Homo sapiens A0A1B0GUL7 Protein kinase domain-containing protein

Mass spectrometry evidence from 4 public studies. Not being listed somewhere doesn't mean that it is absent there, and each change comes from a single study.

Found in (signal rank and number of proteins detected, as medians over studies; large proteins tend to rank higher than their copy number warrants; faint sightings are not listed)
* semen: #1200 of 1800 (1 study)
* colon organoids: #3100 of 7500 (1 study)
* transplanted colon organoids: #3700 of 6700 (1 study)
* colon goblet cells: #4200 of 6800 (1 study)

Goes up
* frontal cortex tissue homogenates from human donors | Alzheimer's disease (Braak 4-6) vs non-demented controls (Braak 0-3) | 2.4-fold (n=30)
* WHO grade I meningioma tumour tissue from patients | formalin-fixed paraffin-embedded vs fresh frozen preservation | 1.5-fold (n=8)